== Ubiquitin fusion degradation protein 1, putative (PF3D7_1418000), Plasmodium falciparum [Q8ILR6] ==

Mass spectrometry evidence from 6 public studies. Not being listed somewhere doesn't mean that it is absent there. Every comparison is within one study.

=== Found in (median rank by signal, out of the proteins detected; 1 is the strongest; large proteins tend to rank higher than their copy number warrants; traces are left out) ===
gametocytes [rank 680 of 4300 (1 study)]
cultured cells [rank 890 of 3800 (2 studies, 880 to 900)]
asexual blood stage (Plasmodium falciparum with Homo sapiens) [rank 1100 of 5900 (1 study)]
stage V gametocytes [rank 890 of 2300 (1 study)]
cultured cells (Plasmodium falciparum with Homo sapiens) [rank 1100 of 2500 (1 study)]

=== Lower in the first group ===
GD1 knockout vs wild type, day 5 — Plasmodium falciparum gametocytes in cultured human red blood cells — 1.6× (n=5)

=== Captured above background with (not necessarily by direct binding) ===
PfAP2-P-3HA pull-down vs control pull-down — anti-HA immunoprecipitates from Plasmodium falciparum DiCre clone II3 parasites in human erythrocytes at 16 h post-invasion — 2.3× (n=3)